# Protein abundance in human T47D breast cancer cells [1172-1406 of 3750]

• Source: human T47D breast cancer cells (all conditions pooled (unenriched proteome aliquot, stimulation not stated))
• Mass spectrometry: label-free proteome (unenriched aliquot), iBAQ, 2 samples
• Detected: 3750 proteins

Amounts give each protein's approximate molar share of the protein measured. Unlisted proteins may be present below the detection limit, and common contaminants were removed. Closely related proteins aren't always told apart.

Gene,Name,Share (ppm),Detected in
AP1M2,AP-1 complex subunit mu-2,100,2/2
THOC1,THO complex subunit 1,100,2/2
NDUFA6,NADH dehydrogenase [ubiquinone] 1 alpha subcomplex subunit 6,100,2/2
COPS3,COP9 signalosome complex subunit 3,100,2/2
TNPO1,Transportin-1,100,2/2
MRPL48,Large ribosomal subunit protein mL48,100,2/2
PSMD1,26S proteasome non-ATPase regulatory subunit 1,100,2/2
CANT1,Soluble calcium-activated nucleotidase 1,100,2/2
PYM1,Partner of Y14 and mago,100,2/2
ATXN7L3B,Ataxin-7-like protein 3B,100,2/2
PEX11B,Peroxisomal membrane protein 11B,100,2/2
PSMG3,Proteasome assembly chaperone 3,100,2/2
PRMT5,Protein arginine N-methyltransferase 5,100,2/2
UAP1L1,UDP-N-acetylhexosamine pyrophosphorylase-like protein 1,99,2/2
TMA7,Translation machinery-associated protein 7,99,2/2
HNRNPDL,Heterogeneous nuclear ribonucleoprotein D-like,99,2/2
TP53I11,Tumor protein p53-inducible protein 11,99,2/2
DTL,Denticleless protein homolog,99,2/2
CLINT1,Clathrin interactor 1,99,2/2
RBM38/RBM24,RNA-binding protein 38,98,2/2
EIF4G2,Eukaryotic translation initiation factor 4 gamma 2,98,2/2
ASL,Argininosuccinate lyase,98,2/2
TTLL12,Tubulin--tyrosine ligase-like protein 12,98,2/2
PSMB6,Proteasome subunit beta type-6,98,2/2
ACBD3,Golgi resident protein GCP60,97,2/2
SCCPDH,Saccharopine dehydrogenase-like oxidoreductase,97,2/2
ARL8B,ADP-ribosylation factor-like protein 8B,97,2/2
GINS2,DNA replication complex GINS protein PSF2,97,2/2
PLEC,Plectin,97,2/2
VASP,Vasodilator-stimulated phosphoprotein,97,2/2
EIF2B1,Translation initiation factor eIF2B subunit alpha,96,2/2
SRSF6,Serine/arginine-rich splicing factor 6,96,2/2
PRKAR2A,cAMP-dependent protein kinase type II-alpha regulatory subunit,96,2/2
GID8,Glucose-induced degradation protein 8 homolog,96,2/2
H3-7/H3-5/H3C15/…,Histone H3-7,96,2/2
NLN,"Neurolysin, mitochondrial",96,2/2
MRPL3,Large ribosomal subunit protein uL3m,96,2/2
VMA12,Vacuolar ATPase assembly protein VMA12,96,2/2
POGLUT3,Protein O-glucosyltransferase 3,96,2/2
GNG11,Guanine nucleotide-binding protein G(I)/G(S)/G(O) subunit gamma-11,96,2/2
PYCR2,Pyrroline-5-carboxylate reductase 2,96,2/2
SERPINB1,Leukocyte elastase inhibitor,96,2/2
ITGB1,Integrin beta-1,95,2/2
ARMC1,Armadillo repeat-containing protein 1,95,2/2
ISOC1,Isochorismatase domain-containing protein 1,95,2/2
CKAP5,Cytoskeleton-associated protein 5,94,2/2
AK3,"GTP:AMP phosphotransferase AK3, mitochondrial",94,2/2
DHCR24,Delta(24)-sterol reductase,94,2/2
TTC1,Tetratricopeptide repeat protein 1,94,2/2
GSTZ1,maleylacetoacetate isomerase,94,2/2
FDXR,"NADPH:adrenodoxin oxidoreductase, mitochondrial",93,2/2
PAFAH1B3,Platelet-activating factor acetylhydrolase IB subunit alpha1,93,1/2
TACSTD2,Tumor-associated calcium signal transducer 2,93,2/2
DDOST,Dolichyl-diphosphooligosaccharide--protein glycosyltransferase 48 kDa subunit,93,2/2
PLPBP,Pyridoxal phosphate homeostasis protein,93,2/2
RCN2,Reticulocalbin-2,92,2/2
APIP,Methylthioribulose-1-phosphate dehydratase,92,2/2
CORO1B,Coronin-1B,92,2/2
MRPS33,Small ribosomal subunit protein mS33,92,2/2
ACAP2,"Arf-GAP with coiled-coil, ANK repeat and PH domain-containing protein 2",92,2/2
ILF3,Interleukin enhancer-binding factor 3,91,2/2
DCTN4,Dynactin subunit 4,91,2/2
OXSR1,Serine/threonine-protein kinase OSR1,91,2/2
GOLT1B,Vesicle transport protein GOT1B,91,2/2
STOML2,"Stomatin-like protein 2, mitochondrial",91,2/2
PRPS1/PRPS1L1,Ribose-phosphate pyrophosphokinase 1,91,2/2
DNAJC19,Mitochondrial import inner membrane translocase subunit TIM14,91,2/2
U2AF1/U2AF1L4,Splicing factor U2AF 35 kDa subunit,91,1/2
CRKL,Crk-like protein,91,2/2
UBE2V1,Ubiquitin-conjugating enzyme E2 variant 1,91,2/2
SND1,Staphylococcal nuclease domain-containing protein 1,91,2/2
EIF3E,Eukaryotic translation initiation factor 3 subunit E,91,2/2
CRYZ,Quinone oxidoreductase,91,2/2
UBFD1,Ubiquitin domain-containing protein UBFD1,90,2/2
TMED4,Transmembrane emp24 domain-containing protein 4,90,2/2
MRPL21,Large ribosomal subunit protein bL21m,90,2/2
TST,Thiosulfate sulfurtransferase,90,2/2
PNPO,Pyridoxine-5'-phosphate oxidase,90,2/2
ABAT,"4-aminobutyrate aminotransferase, mitochondrial",89,2/2
KPNA6,Importin subunit alpha-7,89,2/2
IST1,IST1 homolog,89,2/2
JMJD6,Bifunctional arginine demethylase and lysyl-hydroxylase JMJD6,89,2/2
CHMP4B,Charged multivesicular body protein 4b,89,2/2
PPP4C,Serine/threonine-protein phosphatase 4 catalytic subunit,89,2/2
RAD23A,UV excision repair protein RAD23 homolog A,89,2/2
ERGIC1,Endoplasmic reticulum-Golgi intermediate compartment protein 1,89,2/2
TCERG1,Transcription elongation regulator 1,88,2/2
THOC3,THO complex subunit 3,88,2/2
NAA10,N-alpha-acetyltransferase 10,88,2/2
SRPRB,Signal recognition particle receptor subunit beta,88,2/2
RAD50,DNA repair protein RAD50,88,2/2
GALM,Galactose mutarotase,88,2/2
ABHD10,"Palmitoyl-protein thioesterase ABHD10, mitochondrial",88,2/2
DEK,Protein DEK,87,2/2
ACADM,"Medium-chain specific acyl-CoA dehydrogenase, mitochondrial",87,2/2
MGMT,Methylated-DNA--protein-cysteine methyltransferase,87,2/2
MAPK1,Mitogen-activated protein kinase 1,87,2/2
PPP5C,Serine/threonine-protein phosphatase 5,87,2/2
HSPA13,Heat shock 70 kDa protein 13,87,2/2
HNRNPR,Heterogeneous nuclear ribonucleoprotein R,87,2/2
CHMP2A,Charged multivesicular body protein 2a,87,2/2
TOMM40,Mitochondrial import receptor subunit TOM40 homolog,87,2/2
ATP6V0D1,V-type proton ATPase subunit d 1,87,2/2
KYAT3,Kynurenine--oxoglutarate transaminase 3,87,2/2
MCM3,DNA replication licensing factor MCM3,86,2/2
CFDP1,Craniofacial development protein 1,86,2/2
MMAB,Corrinoid adenosyltransferase MMAB,86,2/2
RABEP1,Rab GTPase-binding effector protein 1,86,2/2
EIF1AX/EIF1AY,"Eukaryotic translation initiation factor 1A, X-chromosomal",86,2/2
UBE2Z,Ubiquitin-conjugating enzyme E2 Z,86,2/2
FAM162A,Protein FAM162A,86,2/2
PPIH,Peptidyl-prolyl cis-trans isomerase H,86,2/2
VTA1,Vacuolar protein sorting-associated protein VTA1 homolog,86,2/2
TSNAX,Translin-associated protein X,85,2/2
TBCE,Tubulin-specific chaperone E,85,2/2
UBL4A,Ubiquitin-like protein 4A,85,2/2
DNAJC9,DnaJ homolog subfamily C member 9,85,2/2
ARL6IP5,PRA1 family protein 3,85,2/2
MRPL1,Large ribosomal subunit protein uL1m,85,2/2
BCCIP,BRCA2 and CDKN1A-interacting protein,84,2/2
MRPL24,Large ribosomal subunit protein uL24m,84,2/2
VPS26A,Vacuolar protein sorting-associated protein 26A,84,2/2
RRM1,Ribonucleoside-diphosphate reductase large subunit,84,2/2
DHX9,ATP-dependent RNA helicase A,84,2/2
FDPS,Farnesyl pyrophosphate synthase,84,2/2
ADI1,Acireductone dioxygenase,83,2/2
ARFIP2,Arfaptin-2,83,2/2
PMPCA,Mitochondrial-processing peptidase subunit alpha,83,2/2
SHTN1,Shootin-1,83,2/2
RAP2C,Ras-related protein Rap-2c,83,2/2
SRPRA,Signal recognition particle receptor subunit alpha,82,2/2
ATP6V1B2,"V-type proton ATPase subunit B, brain isoform",82,2/2
GGPS1,Geranylgeranyl pyrophosphate synthase,82,2/2
LZTFL1,Leucine zipper transcription factor-like protein 1,82,2/2
SF3A1,Splicing factor 3A subunit 1,82,2/2
RCC2,Protein RCC2,82,2/2
ABCE1,ATP-binding cassette sub-family E member 1,82,2/2
MAPK3,Mitogen-activated protein kinase 3,82,2/2
RBM17,Splicing factor 45,82,2/2
AP3B1,AP-3 complex subunit beta-1,81,2/2
RRAS,Ras-related protein R-Ras,81,2/2
PARN,Poly(A)-specific ribonuclease PARN,81,2/2
SEC31A,Protein transport protein Sec31A,81,2/2
MRE11,Double-strand break repair protein MRE11,81,2/2
PTGES2,Prostaglandin E synthase 2,81,2/2
AKR1C2,Aldo-keto reductase family 1 member C2,81,1/2
TRMT10C,tRNA methyltransferase 10 homolog C,81,2/2
SUPT16H,FACT complex subunit SPT16,81,2/2
CIP2A,Protein CIP2A,81,2/2
PEPD,Xaa-Pro dipeptidase,81,2/2
LNPEP,Leucyl-cystinyl aminopeptidase,80,2/2
DNAJA3,"DnaJ homolog subfamily A member 3, mitochondrial",80,2/2
MCM2,DNA replication licensing factor MCM2,80,2/2
VPS45,Vacuolar protein sorting-associated protein 45,80,2/2
SLC25A1,"Tricarboxylate transport protein, mitochondrial",80,2/2
NAE1,NEDD8-activating enzyme E1 regulatory subunit,80,2/2
IPO7,Importin-7,80,2/2
WDR82,WD repeat-containing protein 82,80,2/2
BAIAP2,BAR/IMD domain-containing adapter protein 2,80,2/2
MZT2A/MZT2B,Mitotic-spindle organizing protein 2A,80,2/2
SWAP70,Switch-associated protein 70,80,2/2
DAZAP1,DAZ-associated protein 1,79,2/2
AIMP2,Aminoacyl tRNA synthase complex-interacting multifunctional protein 2,79,2/2
MRPL16,Large ribosomal subunit protein uL16m,79,2/2
GALK1,Galactokinase,79,2/2
NUP37,Nucleoporin Nup37,78,2/2
ABCF1,ATP-binding cassette sub-family F member 1,78,2/2
UBE2L6,Ubiquitin/ISG15-conjugating enzyme E2 L6,78,2/2
SULT2B1,Sulfotransferase 2B1,78,2/2
GPS1,COP9 signalosome complex subunit 1,78,2/2
DPYSL2,Dihydropyrimidinase-related protein 2,78,2/2
TMCO1,Calcium load-activated calcium channel,78,2/2
SPCS2,Signal peptidase complex subunit 2,78,2/2
CA2,Carbonic anhydrase 2,78,2/2
PMPCB,Mitochondrial-processing peptidase subunit beta,78,2/2
NDUFS3,"NADH dehydrogenase [ubiquinone] iron-sulfur protein 3, mitochondrial",78,2/2
ACAD9,"Complex I assembly factor ACAD9, mitochondrial",77,2/2
FTH1,Ferritin heavy chain,77,2/2
KPNA3,Importin subunit alpha-4,77,2/2
NDUFB1,NADH dehydrogenase [ubiquinone] 1 beta subcomplex subunit 1,77,2/2
H1-10,Histone H1.10,77,2/2
UBE2E1/UBE2E2/UBE2E3,Ubiquitin-conjugating enzyme E2 E1,77,2/2
SMC4,Structural maintenance of chromosomes protein 4,77,2/2
RO60,RNA-binding protein RO60,77,2/2
ADSS2,Adenylosuccinate synthetase isozyme 2,77,2/2
DBT,"Lipoamide acyltransferase component of branched-chain alpha-keto acid dehydrogenase complex, mitochondrial",76,2/2
TPR,Nucleoprotein TPR,76,2/2
PURA,Transcriptional activator protein Pur-alpha,76,2/2
CPNE3,Copine-3,76,2/2
SF3A2,Splicing factor 3A subunit 2,76,2/2
EPCAM,Epithelial cell adhesion molecule,76,2/2
LGALS3BP,Galectin-3-binding protein,76,2/2
PRRC1,Protein PRRC1,76,2/2
MRPL41,Large ribosomal subunit protein mL41,76,2/2
UBLCP1,Ubiquitin-like domain-containing CTD phosphatase 1,75,2/2
COX19,Cytochrome c oxidase assembly protein COX19,75,2/2
ACOX1,Peroxisomal acyl-coenzyme A oxidase 1,75,2/2
SRSF9,Serine/arginine-rich splicing factor 9,75,2/2
THUMPD1,THUMP domain-containing protein 1,75,2/2
PSMF1,Proteasome inhibitor PI31 subunit,75,2/2
PAPSS2,Bifunctional 3'-phosphoadenosine 5'-phosphosulfate synthase 2,75,2/2
POMP,Proteasome maturation protein,75,2/2
ACP1,Low molecular weight phosphotyrosine protein phosphatase,75,2/2
MTCH2,Mitochondrial carrier homolog 2,74,2/2
CDK9,Cyclin-dependent kinase 9,74,2/2
NELFA,Negative elongation factor A,74,2/2
L1RE1,LINE-1 retrotransposable element ORF1 protein,74,2/2
AAMDC,Mth938 domain-containing protein,74,2/2
PCNP,PEST proteolytic signal-containing nuclear protein,74,2/2
DAD1,Dolichyl-diphosphooligosaccharide--protein glycosyltransferase subunit DAD1,74,1/2
DAP3,Small ribosomal subunit protein mS29,74,2/2
NSFL1C,NSFL1 cofactor p47,74,2/2
MRPL50,Large ribosomal subunit protein mL50,74,2/2
SF3A3,Splicing factor 3A subunit 3,73,2/2
SYPL1,Synaptophysin-like protein 1,73,2/2
NOMO2/NOMO3/NOMO1,BOS complex subunit NOMO2,73,2/2
AGK,"Acylglycerol kinase, mitochondrial",73,2/2
RPL38,Large ribosomal subunit protein eL38,73,1/2
THEM6,Protein THEM6,73,2/2
GGA1,ADP-ribosylation factor-binding protein GGA1,73,2/2
SPC24,Kinetochore protein Spc24,73,2/2
CPT2,"Carnitine O-palmitoyltransferase 2, mitochondrial",73,2/2
LDAF1,Lipid droplet assembly factor 1,72,2/2
STAU1,Double-stranded RNA-binding protein Staufen homolog 1,72,2/2
TOR1B,Torsin-1B,72,2/2
BUB3,Mitotic checkpoint protein BUB3,72,2/2
SEPTIN10,Septin-10,72,2/2
AP1G1,AP-1 complex subunit gamma-1,72,2/2
EWSR1,RNA-binding protein EWS,72,2/2
CAB39L,Calcium-binding protein 39-like,72,2/2
MACROD1,ADP-ribose glycohydrolase MACROD1,72,2/2
PBK,Lymphokine-activated killer T-cell-originated protein kinase,71,2/2
SACM1L,Phosphatidylinositol-3-phosphatase SAC1,71,2/2
CTPS1,CTP synthase 1,71,2/2
STXBP2,Syntaxin-binding protein 2,71,2/2